Title: Circulating steroid hormones in plasma of pregnant Sprague-Dawley rats on a control diet

Blood plasma from pregnant Sprague-Dawley rats fed a control diet was analysed for a panel of steroid hormones by targeted UPLC-MS/MS. The study concerns how maternal glucocorticoids, which in rodents are mainly corticosterone, reach and affect the fetus.

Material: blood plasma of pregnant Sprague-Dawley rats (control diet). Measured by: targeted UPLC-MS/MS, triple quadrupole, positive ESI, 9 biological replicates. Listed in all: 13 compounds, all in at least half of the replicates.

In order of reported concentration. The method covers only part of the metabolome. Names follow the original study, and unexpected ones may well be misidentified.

rank,molecule,detected_in
1,Corticosterone or 11-Deoxycorticosterone,9/9
2,Progesterone,9/9
3,11-Deoxycorticosterone,9/9
4,Pregnenolone,9/9
5,Dehydroepiandrosterone,8/9
6,Cortexolone,8/9
7,Estradiol,9/9
8,Aldosterone,9/9
9,Estrone,9/9
10,Testosterone,9/9
11,17-Hydroxyprogesterone,9/9
12,Cortisol,7/9
13,Cortisone,7/9

Corticosterone, reported jointly with 11-deoxycorticosterone, and progesterone account for most of the measured steroid in plasma, which fits a pregnant rodent. Cortisol and cortisone are low, in line with the rat's reliance on corticosterone.